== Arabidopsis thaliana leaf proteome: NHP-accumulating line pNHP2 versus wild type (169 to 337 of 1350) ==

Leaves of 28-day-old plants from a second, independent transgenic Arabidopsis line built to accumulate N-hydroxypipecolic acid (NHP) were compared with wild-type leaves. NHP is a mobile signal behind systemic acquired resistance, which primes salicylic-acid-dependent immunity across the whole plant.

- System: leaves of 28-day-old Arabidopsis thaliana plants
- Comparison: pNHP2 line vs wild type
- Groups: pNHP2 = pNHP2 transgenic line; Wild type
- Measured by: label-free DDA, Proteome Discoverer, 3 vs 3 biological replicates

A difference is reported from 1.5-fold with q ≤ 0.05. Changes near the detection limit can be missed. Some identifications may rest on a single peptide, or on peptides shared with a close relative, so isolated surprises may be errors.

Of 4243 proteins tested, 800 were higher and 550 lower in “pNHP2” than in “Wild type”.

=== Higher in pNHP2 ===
- PAP1, Probable inactive purple acid phosphatase 1; 7×, 3/3 agree
- FACE1, CAAX prenyl protease 1 homolog; 6.8×, 3/3 agree
- CRT3, Calreticulin-3; 6.8×, 3/3 agree
- At3g20800, Cell differentiation, Rcd1-like protein; 6.8×, 3/3 agree
- At1g15790, unknown protein; 6.7×, 3/3 agree
- SYP122, Syntaxin-122; 6.5×, 3/3 agree
- DJ1E, DJ-1 protein homolog E; 6.4×, 3/3 agree
- AT1G65540, LETM1-like protein; 6.4×, 3/3 agree
- GSTF7, Glutathione S-transferase F7; 6.2×, 3/3 agree
- SCPL45, Serine carboxypeptidase-like 45; 6.1×, 3/3 agree
- DPMS1, Dolichol-phosphate mannosyltransferase subunit 1; 6.1×, 3/3 agree
- CRK4, Cysteine-rich receptor-like protein kinase 4; 6×, 3/3 agree
- GSTF6, Glutathione S-transferase F6; 6×, 3/3 agree
- At5g56730, Zinc protease PQQL-like; 6×, 3/3 agree
- P58IPK, DnaJ protein P58IPK homolog; 5.9×, 3/3 agree
- GDPD5, Glycerophosphodiester phosphodiesterase GDPD5; 5.9×, 3/3 agree
- At5g04885, Glycosyl hydrolase family protein; 5.9×, 3/3 agree
- TET8, Tetraspanin-8; 5.8×, 3/3 agree
- VPS35A, Vacuolar protein sorting-associated protein 35A; 5.8×, 3/3 agree
- MIK2, MDIS1-interacting receptor like kinase 2; 5.8×, 3/3 agree
- At4g14600, Bet1-like protein At4g14600; 5.7×, 3/3 agree
- UGT85A1, UDP-glycosyltransferase 85A1; 5.7×, 3/3 agree
- At4g38550, Arabidopsis phospholipase-like protein (PEARLI 4) family; 5.6×, 3/3 agree
- At1g21630, Calcium-binding EF hand family protein; 5.6×, 3/3 agree
- AT1G66410, Calmodulin 4; 5.6×, 3/3 agree
- HIR3, Hypersensitive-induced response protein 3; 5.5×, 3/3 agree
- CAM7, Calmodulin-7; 5.5×, 3/3 agree
- LLP, Lectin-like protein; 5.5×, 3/3 agree
- CYP89A9, Cytochrome P450 89A9; 5.3×, 3/3 agree
- CBP60B, Calmodulin-binding protein 60 B; 5.3×, 3/3 agree
- CHY1, 3-hydroxyisobutyryl-CoA hydrolase 1; 5.2×, 3/3 agree
- LRK10L-1.4, LEAF RUST 10 DISEASE-RESISTANCE LOCUS RECEPTOR-LIKE PROTEIN KINASE-like 1.4; 5.2×, 3/3 agree
- SDR3a, Short-chain dehydrogenase reductase 3a; 5.2×, 3/3 agree
- At2g18690, Expressed protein; 5.1×, 3/3 agree
- At5g55450, Bifunctional inhibitor/lipid-transfer protein/seed storage 2S albumin superfamily protein; 5×, 3/3 agree
- Y3IP1, Ycf3-interacting protein 1, chloroplastic; 5×, 3/3 agree
- SARD4, Protein SAR DEFICIENT 4; 5×, 3/3 agree
- NRPB2, DNA-directed RNA polymerase II subunit 2; 5×, 3/3 agree
- NHL3, NDR1/HIN1-like protein 3; 5×, 3/3 agree
- LTPG13, Non-specific lipid transfer protein GPI-anchored 13; 4.9×, 3/3 agree
- SSL5, Protein STRICTOSIDINE SYNTHASE-LIKE 5; 4.9×, 3/3 agree
- FIS1A, Mitochondrial fission 1 protein A; 4.9×, 3/3 agree
- CRT2, Calreticulin-2; 4.9×, 3/3 agree
- CML27, Probable calcium-binding protein CML27; 4.9×, 3/3 agree
- XTH24, Xyloglucan endotransglucosylase/hydrolase protein 24; 4.8×, 3/3 agree
- TPC1, Two pore calcium channel protein 1; 4.8×, 3/3 agree
- CWINV1, Beta-fructofuranosidase, insoluble isoenzyme CWINV1; 4.8×, 3/3 agree
- CRRSP38, Cysteine-rich repeat secretory protein 38; 4.8×, 3/3 agree
- RPI1, Probable ribose-5-phosphate isomerase 1; 4.7×, 3/3 agree
- At3g19010, 2-oxoglutarate (2OG) and Fe(II)-dependent oxygenase superfamily protein; 4.6×, 3/3 agree
- At4g27740, Protein yippee-like At4g27740; 4.5×, 3/3 agree
- At3g12080, Uncharacterized protein At3g12080; 4.5×, 3/3 agree
- GAMMA-ADR, AP-1 complex subunit gamma-1; 4.5×, 3/3 agree
- At3g14620, Putative cytochrome P450; 4.4×, 3/3 agree
- NAD-ME1, NAD-dependent malic enzyme 1, mitochondrial; 4.4×, 3/3 agree
- NUDT6, Nudix hydrolase 6; 4.4×, 3/3 agree
- GSTF3, Glutathione S-transferase F3; 4.4×, 3/3 agree
- CRT1, Calreticulin-1; 4.4×, 3/3 agree
- At4g01700, Glycoside hydrolase family 19 catalytic domain-containing protein; 4.4×, 3/3 agree
- VPS28-2, Vacuolar protein sorting-associated protein 28 homolog 2; 4.3×, 3/3 agree
- CSD1, Superoxide dismutase [Cu-Zn] 1; 4.3×, 3/3 agree
- DHNAT1, 1,4-dihydroxy-2-naphthoyl-CoA thioesterase 1; 4.3×, 3/3 agree

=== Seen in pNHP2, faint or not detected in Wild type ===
- FOX1, Berberine bridge enzyme-like 3; 3/3 replicates
- At4g09750, NAD(P)-binding Rossmann-fold superfamily protein; 3/3 replicates
- CML35, Probable calcium-binding protein CML35; 3/3 replicates
- CYP71B19, Cytochrome P450 71B19; 3/3 replicates
- FAO4B, Long-chain-alcohol oxidase FAO4B; 3/3 replicates
- At4g27450, (thale cress) hypothetical protein; 3/3 replicates
- At2g14835, Expressed protein; 3/3 replicates
- At4g15610, CASP-like protein 1D1; 3/3 replicates
- KIN12B, Kinesin-like protein KIN-12B; 3/3 replicates
- AT5G42830, HXXXD-type acyl-transferase family protein; 3/3 replicates
- At2g44050, 6,7-dimethyl-8-ribityllumazine synthase, chloroplastic; 3/3 replicates
- At3g14920, Peptide-N4-(N-acetyl-beta-glucosaminyl)asparagine amidase A protein; 3/3 replicates
- At3g57780, Nucleolar-like protein; 3/3 replicates
- RLP50, Receptor-like protein 50; 3/3 replicates
- BSK3, Serine/threonine-protein kinase BSK3; 3/3 replicates
- At1g34750, Probable protein phosphatase 2C 10; 3/3 replicates
- UPF2, Regulator of nonsense transcripts UPF2; 3/3 replicates
- At2g01410, NHL domain-containing protein; 3/3 replicates
- CAMTA3, Calmodulin-binding transcription activator 3; 3/3 replicates
- RLP41, Receptor-like protein 41; 3/3 replicates
- LHT1, Lysine histidine transporter 1; 3/3 replicates
- At5g54860, Probable folate-biopterin transporter 4; 3/3 replicates
- CBSDUFCH1, Putative DUF21 domain-containing protein At3g13070, chloroplastic; 3/3 replicates
- At2g25520, Probable sugar phosphate/phosphate translocator At2g25520; 3/3 replicates
- CYP71, Peptidyl-prolyl cis-trans isomerase CYP71; 3/3 replicates
- HIPL2, HIPL2 protein; 3/3 replicates
- UCH2, Ubiquitin carboxyl-terminal hydrolase 2; 3/3 replicates
- SPP, Signal peptide peptidase; 3/3 replicates
- SZE1, Serine/threonine-protein kinase SZE1; 3/3 replicates
- HCC1, Protein SCO1 homolog 1, mitochondrial; 3/3 replicates
- JAL34, Jacalin-related lectin 34; 3/3 replicates
- PLMT, Phosphatidyl-N-methylethanolamine N-methyltransferase; 3/3 replicates
- At3g51330, Eukaryotic aspartyl protease family protein; 3/3 replicates
- EXO70B1, Exocyst complex component EXO70B1; 3/3 replicates
- FUT4, Probable fucosyltransferase 4; 3/3 replicates
- CuAOgamma1, Amine oxidase [copper-containing] gamma 1; 3/3 replicates
- At4g22285, Ubiquitin C-terminal hydrolases superfamily protein; 3/3 replicates
- AT4G29520, Nucleophosmin; 3/3 replicates
- TIP41L, TIP41-like protein; 3/3 replicates
- AT5G45500, RNI-like superfamily protein; 3/3 replicates
- APUM5, Pumilio homolog 5; 3/3 replicates
- SC35, Serine/arginine-rich splicing factor SC35; 3/3 replicates
- IBR5, Protein-tyrosine-phosphatase IBR5; 3/3 replicates
- FTSHI4, Probable inactive ATP-dependent zinc metalloprotease FTSHI 4, chloroplastic; 3/3 replicates
- PER71, Peroxidase 71; 3/3 replicates

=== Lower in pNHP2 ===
- XTH32, Probable xyloglucan endotransglucosylase/hydrolase protein 32; 2.9×, 3/3 agree
- ATJ13, Chaperone protein dnaJ 13; 2.9×, 3/3 agree
- PATL4, Patellin-4; 2.9×, 3/3 agree
- NAT6, Nucleobase-ascorbate transporter 6; 2.8×, 3/3 agree
- At1g75680, Endoglucanase 10; 2.8×, 3/3 agree
- XTH6, Probable xyloglucan endotransglucosylase/hydrolase protein 6; 2.8×, 3/3 agree
- CSI1, Protein CELLULOSE SYNTHASE INTERACTIVE 1; 2.7×, 3/3 agree
- At5g04440, (thale cress) hypothetical protein; 2.7×, 3/3 agree
- PIP2-2, Aquaporin PIP2-2; 2.7×, 3/3 agree
- DRT100, DNA damage-repair/toleration protein DRT100; 2.7×, 2/2 agree
- At1g13820, Alpha/beta-Hydrolases superfamily protein; 2.7×, 3/3 agree
- THI1, Thiamine thiazole synthase, chloroplastic; 2.6×, 3/3 agree
- IPS1, Inositol-3-phosphate synthase isozyme 1; 2.6×, 3/3 agree
- APY5, Probable apyrase 5; 2.6×, 2/2 agree
- PDX2, Probable pyridoxal 5'-phosphate synthase subunit PDX2; 2.6×, 3/3 agree
- At4g23670, Bet v I/Major latex protein domain-containing protein; 2.6×, 3/3 agree
- At5g66600, Ternary complex factor MIP1, leucine-zipper; 2.6×, 3/3 agree
- PORB, Protochlorophyllide reductase B, chloroplastic; 2.6×, 3/3 agree
- MES18, Methylesterase 18; 2.6×, 3/3 agree
- SEOA, Protein SIEVE ELEMENT OCCLUSION A; 2.6×, 3/3 agree
- PIP1-3, Aquaporin PIP1-3; 2.5×, 3/3 agree
- At4g09040, Uncharacterized protein AT4g09040; 2.5×, 3/3 agree
- CRR42, Protein CHLORORESPIRATORY REDUCTION 42, chloroplastic; 2.5×, 3/3 agree
- CYP74A, Allene oxide synthase, chloroplastic; 2.5×, 3/3 agree
- SK2, Shikimate kinase 2, chloroplastic; 2.5×, 3/3 agree
- ADS3, Palmitoyl-monogalactosyldiacylglycerol delta-7 desaturase, chloroplastic; 2.5×, 3/3 agree
- FLS1, Flavonol synthase/flavanone 3-hydroxylase; 2.5×, 3/3 agree
- GSTU17, Glutathione S-transferase U17; 2.5×, 3/3 agree
- PER42, Peroxidase 42; 2.5×, 3/3 agree
- GAE6, UDP-glucuronate 4-epimerase 6; 2.5×, 3/3 agree
- At2g19940, Probable N-acetyl-gamma-glutamyl-phosphate reductase, chloroplastic; 2.5×, 3/3 agree
- LUT2, Lycopene epsilon cyclase, chloroplastic; 2.5×, 3/3 agree
- At2g32500, At2g32500; 2.4×, 3/3 agree
- PIP1-2, Aquaporin PIP1-2; 2.4×, 3/3 agree
- ADF2, Actin-depolymerizing factor 2; 2.4×, 3/3 agree
- PIP1-1, Aquaporin PIP1-1; 2.4×, 3/3 agree
- SBT2.6, Subtilisin-like protease SBT2.6; 2.4×, 3/3 agree
- DDI1, Protein DNA-DAMAGE INDUCIBLE 1; 2.3×, 3/3 agree
- At3g06035, Uncharacterized GPI-anchored protein At3g06035; 2.3×, 3/3 agree
- CYP79F1, Dihomomethionine N-hydroxylase; 2.3×, 3/3 agree
- PME1, Pectinesterase 1; 2.3×, 3/3 agree
- ECR, Very-long-chain enoyl-CoA reductase; 2.3×, 3/3 agree
- BGAL1, Beta-galactosidase 1; 2.3×, 3/3 agree
- AT3G27160, Ribosomal protein S21 family protein; 2.3×, 3/3 agree
- SBE2.1, 1,4-alpha-glucan-branching enzyme 2-1, chloroplastic/amyloplastic; 2.3×, 3/3 agree
- At3g52250, Duplicated homeodomain-like superfamily protein; 2.3×, 3/3 agree
- At2g34560, (thale cress) hypothetical protein; 2.3×, 3/3 agree
- PUMPKIN, Uridylate kinase PUMPKIN, chloroplastic; 2.3×, 3/3 agree
- At1g28600, GDSL esterase/lipase At1g28600; 2.3×, 3/3 agree
- RPL17, Large ribosomal subunit protein bL17c; 2.3×, 3/3 agree
- CYP86A2, Cytochrome P450 86A2; 2.3×, 3/3 agree
- At5g65840, Thioredoxin superfamily protein; 2.3×, 3/3 agree
- EXL3, Protein EXORDIUM-like 3; 2.3×, 3/3 agree
- LRL2, Transcription factor LRL2; 2.2×, 3/3 agree
- GGCT2;3, Gamma-glutamylcyclotransferase 2-3; 2.2×, 3/3 agree
- At5g62140, ATP-dependent Clp protease ATP-binding subunit; 2.2×, 3/3 agree
- At1g67340, F-box protein At1g67340; 2.2×, 3/3 agree
- GRXS15, Monothiol glutaredoxin-S15, mitochondrial; 2.2×, 3/3 agree
- FKBP17-1, Peptidyl-prolyl cis-trans isomerase FKBP17-1, chloroplastic; 2.2×, 3/3 agree
- At4g37330, Cytochrome P450 like protein; 2.2×, 3/3 agree
- At5g16930, AAA-type ATPase family protein; 2.2×, 3/3 agree
- CYS3, Cysteine proteinase inhibitor 3; 2.2×, 3/3 agree